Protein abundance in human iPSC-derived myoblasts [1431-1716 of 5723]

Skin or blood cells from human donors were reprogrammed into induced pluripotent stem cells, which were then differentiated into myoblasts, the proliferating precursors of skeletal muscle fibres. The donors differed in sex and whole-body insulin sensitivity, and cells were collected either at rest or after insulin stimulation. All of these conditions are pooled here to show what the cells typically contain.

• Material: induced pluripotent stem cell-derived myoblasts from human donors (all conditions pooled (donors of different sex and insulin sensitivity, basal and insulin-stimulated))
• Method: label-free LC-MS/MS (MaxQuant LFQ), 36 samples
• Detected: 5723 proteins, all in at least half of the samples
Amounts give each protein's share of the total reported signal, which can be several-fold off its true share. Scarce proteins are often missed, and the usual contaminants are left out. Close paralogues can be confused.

| Rank | Gene | Share (ppm) | Found in |
| --- | --- | --- | --- |
| 1431 | PPFIBP1 | 97 | 36/36 |
| 1432 | ACP1 | 97 | 36/36 |
| 1433 | NT5DC1 | 97 | 36/36 |
| 1434 | ZC3HAV1 | 97 | 36/36 |
| 1435 | TRMT10C | 97 | 36/36 |
| 1436 | ZNF185 | 96 | 36/36 |
| 1437 | NAT10 | 96 | 36/36 |
| 1438 | CDC42BPB | 96 | 36/36 |
| 1439 | PSMB4 | 96 | 36/36 |
| 1440 | MCAM | 96 | 36/36 |
| 1441 | SON | 96 | 36/36 |
| 1442 | MRPL37 | 96 | 36/36 |
| 1443 | FKBP9 | 96 | 36/36 |
| 1444 | CUL4B | 96 | 36/36 |
| 1445 | HIBCH | 96 | 36/36 |
| 1446 | CEBPZ | 96 | 36/36 |
| 1447 | CLIP1 | 96 | 36/36 |
| 1448 | YTHDF3 | 96 | 36/36 |
| 1449 | TMED7/TICAM2 | 95 | 36/36 |
| 1450 | CISD1 | 95 | 36/36 |
| 1451 | CKM | 95 | 33/36 |
| 1452 | IKBIP | 95 | 36/36 |
| 1453 | TM9SF2 | 95 | 36/36 |
| 1454 | NUDCD1 | 95 | 36/36 |
| 1455 | BPHL | 94 | 36/36 |
| 1456 | TNNT1 | 94 | 30/36 |
| 1457 | PNPT1 | 94 | 36/36 |
| 1458 | USP39 | 94 | 36/36 |
| 1459 | GTPBP4 | 94 | 36/36 |
| 1460 | GOLGA3 | 94 | 36/36 |
| 1461 | MYO18A | 94 | 36/36 |
| 1462 | CAT | 93 | 34/36 |
| 1463 | CORO7 | 93 | 36/36 |
| 1464 | ARID3A | 93 | 36/36 |
| 1465 | OSBP | 93 | 36/36 |
| 1466 | SNX12 | 93 | 36/36 |
| 1467 | EMC1 | 92 | 36/36 |
| 1468 | ECI1 | 92 | 36/36 |
| 1469 | ITGA5 | 92 | 36/36 |
| 1470 | TNC | 92 | 36/36 |
| 1471 | GNS | 92 | 36/36 |
| 1472 | XPO5 | 92 | 36/36 |
| 1473 | MTAP | 92 | 36/36 |
| 1474 | SNX1 | 92 | 36/36 |
| 1475 | PRPF31 | 92 | 36/36 |
| 1476 | AASDHPPT | 92 | 36/36 |
| 1477 | SQSTM1 | 92 | 36/36 |
| 1478 | SNRPA1 | 92 | 36/36 |
| 1479 | ARPC5L | 91 | 36/36 |
| 1480 | ACACA | 91 | 36/36 |
| 1481 | STAM | 91 | 36/36 |
| 1482 | MPRIP | 91 | 36/36 |
| 1483 | DHX30 | 91 | 36/36 |
| 1484 | MTA2 | 91 | 36/36 |
| 1485 | DNMT1 | 91 | 36/36 |
| 1486 | H1-0 | 91 | 36/36 |
| 1487 | EMD | 91 | 36/36 |
| 1488 | RAD50 | 91 | 36/36 |
| 1489 | POLR2B | 91 | 36/36 |
| 1490 | CRKL | 91 | 36/36 |
| 1491 | HDHD5 | 90 | 36/36 |
| 1492 | BYSL | 90 | 36/36 |
| 1493 | MOB1A | 90 | 36/36 |
| 1494 | BAG2 | 90 | 36/36 |
| 1495 | FKBP2 | 90 | 36/36 |
| 1496 | SBDS | 90 | 36/36 |
| 1497 | DIABLO | 90 | 36/36 |
| 1498 | SUCLA2 | 90 | 36/36 |
| 1499 | NDUFS2 | 90 | 36/36 |
| 1500 | RPL35 | 89 | 34/36 |
| 1501 | ITPA | 89 | 36/36 |
| 1502 | CHERP | 89 | 36/36 |
| 1503 | EIF2AK2 | 89 | 36/36 |
| 1504 | MTX1 | 89 | 36/36 |
| 1505 | COPG2 | 89 | 36/36 |
| 1506 | SLC25A11 | 89 | 36/36 |
| 1507 | SLTM | 89 | 36/36 |
| 1508 | RPA3 | 89 | 36/36 |
| 1509 | SUN2 | 89 | 36/36 |
| 1510 | EIF3G | 89 | 36/36 |
| 1511 | ROCK1 | 88 | 36/36 |
| 1512 | UFL1 | 88 | 36/36 |
| 1513 | BCAR1 | 88 | 36/36 |
| 1514 | M6PR | 88 | 36/36 |
| 1515 | GIT1 | 88 | 36/36 |
| 1516 | STT3B | 88 | 36/36 |
| 1517 | HMOX2 | 88 | 36/36 |
| 1518 | FLII | 88 | 34/36 |
| 1519 | LCP1 | 88 | 36/36 |
| 1520 | TIMM50 | 88 | 36/36 |
| 1521 | CIAO2B | 88 | 36/36 |
| 1522 | TSC22D2 | 88 | 36/36 |
| 1523 | HACD3 | 87 | 36/36 |
| 1524 | ELF2 | 87 | 33/36 |
| 1525 | MCCC2 | 87 | 36/36 |
| 1526 | NOP2 | 87 | 36/36 |
| 1527 | SRSF5 | 87 | 36/36 |
| 1528 | NIPSNAP2 | 87 | 36/36 |
| 1529 | LAMTOR5 | 87 | 36/36 |
| 1530 | MAP2K1 | 87 | 36/36 |
| 1531 | CYB5A | 87 | 36/36 |
| 1532 | PLRG1 | 87 | 36/36 |
| 1533 | SF1 | 87 | 36/36 |
| 1534 | FKBP8 | 87 | 36/36 |
| 1535 | ITGA6 | 87 | 36/36 |
| 1536 | TMED9 | 86 | 36/36 |
| 1537 | SPTLC1 | 86 | 36/36 |
| 1538 | CCDC124 | 86 | 36/36 |
| 1539 | TOMM20 | 86 | 33/36 |
| 1540 | MCMBP | 86 | 36/36 |
| 1541 | LEMD2 | 86 | 36/36 |
| 1542 | GPC4 | 86 | 36/36 |
| 1543 | IMPA1 | 86 | 36/36 |
| 1544 | MRPS7 | 86 | 36/36 |
| 1545 | SDHA | 86 | 36/36 |
| 1546 | REEP5 | 86 | 36/36 |
| 1547 | NUP50 | 85 | 36/36 |
| 1548 | CDH13 | 85 | 36/36 |
| 1549 | UACA | 85 | 36/36 |
| 1550 | HSDL2 | 85 | 36/36 |
| 1551 | SMC2 | 85 | 36/36 |
| 1552 | SDF4 | 85 | 36/36 |
| 1553 | CASK | 85 | 36/36 |
| 1554 | FLOT1 | 85 | 36/36 |
| 1555 | GATD1 | 85 | 36/36 |
| 1556 | CDK11B/CDK11A | 84 | 36/36 |
| 1557 | MTX2 | 84 | 36/36 |
| 1558 | SCFD1 | 84 | 36/36 |
| 1559 | PTCD3 | 84 | 36/36 |
| 1560 | SEPHS1 | 84 | 36/36 |
| 1561 | CPVL | 84 | 36/36 |
| 1562 | SMARCA4 | 84 | 36/36 |
| 1563 | DRG1 | 84 | 36/36 |
| 1564 | TIA1 | 84 | 36/36 |
| 1565 | MRPS22 | 84 | 36/36 |
| 1566 | UNC45A | 84 | 36/36 |
| 1567 | KDSR | 84 | 36/36 |
| 1568 | POLR1A | 84 | 36/36 |
| 1569 | RPRD1B | 84 | 36/36 |
| 1570 | CPT2 | 84 | 36/36 |
| 1571 | RPL36 | 84 | 36/36 |
| 1572 | GCLM | 84 | 36/36 |
| 1573 | FTO | 84 | 36/36 |
| 1574 | MEAK7 | 84 | 36/36 |
| 1575 | GALK1 | 84 | 36/36 |
| 1576 | TOR1AIP1 | 84 | 36/36 |
| 1577 | RAB3GAP2 | 83 | 36/36 |
| 1578 | EIF2A | 83 | 36/36 |
| 1579 | ENO2 | 83 | 36/36 |
| 1580 | YLPM1 | 83 | 36/36 |
| 1581 | MT-CO3 | 83 | 36/36 |
| 1582 | IDH3B | 83 | 36/36 |
| 1583 | NCLN | 83 | 36/36 |
| 1584 | CENPV | 83 | 36/36 |
| 1585 | ABCF2 | 83 | 36/36 |
| 1586 | TST | 83 | 36/36 |
| 1587 | TMX3 | 83 | 36/36 |
| 1588 | CLIP2 | 83 | 36/36 |
| 1589 | GPX7 | 83 | 36/36 |
| 1590 | PICALM | 82 | 36/36 |
| 1591 | MSH6 | 82 | 36/36 |
| 1592 | DLD | 82 | 36/36 |
| 1593 | MYH14 | 82 | 36/36 |
| 1594 | RAB21 | 82 | 36/36 |
| 1595 | ESYT2 | 82 | 36/36 |
| 1596 | POLR2A | 82 | 36/36 |
| 1597 | ADNP | 82 | 36/36 |
| 1598 | TXLNA | 82 | 36/36 |
| 1599 | CLPX | 82 | 36/36 |
| 1600 | MYH8 | 82 | 36/36 |
| 1601 | PDS5B | 81 | 36/36 |
| 1602 | LRRC40 | 81 | 36/36 |
| 1603 | ME1 | 81 | 36/36 |
| 1604 | SLC2A1 | 81 | 36/36 |
| 1605 | EXOC4 | 81 | 36/36 |
| 1606 | CTNNBL1 | 81 | 36/36 |
| 1607 | PRKAA1 | 81 | 36/36 |
| 1608 | ACTL6A | 81 | 36/36 |
| 1609 | DPY30 | 81 | 36/36 |
| 1610 | EIF2B2 | 81 | 36/36 |
| 1611 | PDLIM4 | 81 | 36/36 |
| 1612 | IFI16 | 81 | 36/36 |
| 1613 | PDLIM3 | 80 | 36/36 |
| 1614 | MAN2B1 | 80 | 36/36 |
| 1615 | PDCD6 | 80 | 36/36 |
| 1616 | DPM1 | 80 | 36/36 |
| 1617 | PPT1 | 80 | 36/36 |
| 1618 | CDH2 | 80 | 36/36 |
| 1619 | ARMT1 | 80 | 36/36 |
| 1620 | GATC | 79 | 36/36 |
| 1621 | EXOSC10 | 79 | 36/36 |
| 1622 | RAB18 | 79 | 36/36 |
| 1623 | CRK | 79 | 36/36 |
| 1624 | UBQLN2 | 79 | 36/36 |
| 1625 | SRSF10 | 79 | 36/36 |
| 1626 | FHL3 | 79 | 36/36 |
| 1627 | PAPSS2 | 79 | 36/36 |
| 1628 | TRIP6 | 79 | 36/36 |
| 1629 | NIT2 | 79 | 36/36 |
| 1630 | ARL8B | 78 | 36/36 |
| 1631 | ENSA | 78 | 36/36 |
| 1632 | MAP1LC3B/MAP1LC3B2 | 78 | 36/36 |
| 1633 | HECTD1 | 78 | 36/36 |
| 1634 | AEBP1 | 78 | 36/36 |
| 1635 | EHD4 | 78 | 36/36 |
| 1636 | NUP54 | 78 | 36/36 |
| 1637 | SEC22B | 78 | 36/36 |
| 1638 | MLEC | 77 | 36/36 |
| 1639 | UCHL5 | 77 | 36/36 |
| 1640 | BLVRA | 77 | 36/36 |
| 1641 | ATP5MG | 77 | 36/36 |
| 1642 | POLDIP2 | 77 | 36/36 |
| 1643 | XPOT | 77 | 36/36 |
| 1644 | RELA | 77 | 36/36 |
| 1645 | RABGAP1 | 77 | 36/36 |
| 1646 | HM13 | 77 | 36/36 |
| 1647 | IVD | 76 | 36/36 |
| 1648 | CYB5R1 | 76 | 36/36 |
| 1649 | ACBD3 | 76 | 36/36 |
| 1650 | DYNLRB1 | 76 | 36/36 |
| 1651 | PRPF3 | 76 | 36/36 |
| 1652 | LSM4 | 76 | 36/36 |
| 1653 | GPX8 | 76 | 36/36 |
| 1654 | PCYT1A | 76 | 36/36 |
| 1655 | MAP4K4 | 76 | 36/36 |
| 1656 | MSH2 | 76 | 36/36 |
| 1657 | DNAJC7 | 76 | 36/36 |
| 1658 | BID | 76 | 36/36 |
| 1659 | XPO7 | 76 | 36/36 |
| 1660 | GNAS | 75 | 36/36 |
| 1661 | SUN1 | 75 | 36/36 |
| 1662 | CTSA | 75 | 36/36 |
| 1663 | FLOT2 | 75 | 36/36 |
| 1664 | AGPS | 75 | 36/36 |
| 1665 | SEC16A | 75 | 36/36 |
| 1666 | NAA50 | 75 | 36/36 |
| 1667 | CHAMP1 | 75 | 36/36 |
| 1668 | NUFIP2 | 74 | 36/36 |
| 1669 | CELF1 | 74 | 36/36 |
| 1670 | HACD2 | 74 | 36/36 |
| 1671 | ADPRS | 74 | 36/36 |
| 1672 | PITPNA | 74 | 36/36 |
| 1673 | GALNT2 | 74 | 36/36 |
| 1674 | C3 | 74 | 36/36 |
| 1675 | POR | 74 | 36/36 |
| 1676 | CPPED1 | 74 | 36/36 |
| 1677 | MRPS23 | 74 | 36/36 |
| 1678 | CIAO1 | 74 | 36/36 |
| 1679 | NIPSNAP3A | 74 | 36/36 |
| 1680 | THOC3 | 74 | 36/36 |
| 1681 | CUL3 | 74 | 36/36 |
| 1682 | HMGB3 | 74 | 36/36 |
| 1683 | FBLIM1 | 74 | 36/36 |
| 1684 | TMED4 | 74 | 36/36 |
| 1685 | SYAP1 | 74 | 36/36 |
| 1686 | NUP160 | 73 | 36/36 |
| 1687 | GNB2 | 73 | 36/36 |
| 1688 | TXNL1 | 73 | 36/36 |
| 1689 | PWP1 | 73 | 36/36 |
| 1690 | LGALS3BP | 73 | 36/36 |
| 1691 | CLASP1 | 73 | 36/36 |
| 1692 | NEK9 | 73 | 36/36 |
| 1693 | SUB1 | 73 | 36/36 |
| 1694 | GORASP2 | 73 | 36/36 |
| 1695 | ADD1 | 73 | 36/36 |
| 1696 | BCAS2 | 73 | 36/36 |
| 1697 | ZNF638 | 73 | 36/36 |
| 1698 | BRD4 | 72 | 36/36 |
| 1699 | CCDC6 | 72 | 36/36 |
| 1700 | FDXR | 72 | 36/36 |
| 1701 | TP53I3 | 72 | 36/36 |
| 1702 | FMR1 | 72 | 36/36 |
| 1703 | RAB32 | 72 | 36/36 |
| 1704 | WDR43 | 72 | 36/36 |
| 1705 | TRNT1 | 72 | 36/36 |
| 1706 | ARIH1 | 72 | 36/36 |
| 1707 | HMBS | 72 | 36/36 |
| 1708 | MTHFD2 | 72 | 36/36 |
| 1709 | SH3PXD2B | 72 | 36/36 |
| 1710 | ARHGAP17 | 72 | 36/36 |
| 1711 | SHTN1 | 72 | 36/36 |
| 1712 | NIBAN1 | 72 | 36/36 |
| 1713 | KIF2A | 72 | 36/36 |
| 1714 | IRGQ | 72 | 36/36 |
| 1715 | EPS15L1 | 72 | 36/36 |
| 1716 | MRC2 | 71 | 36/36 |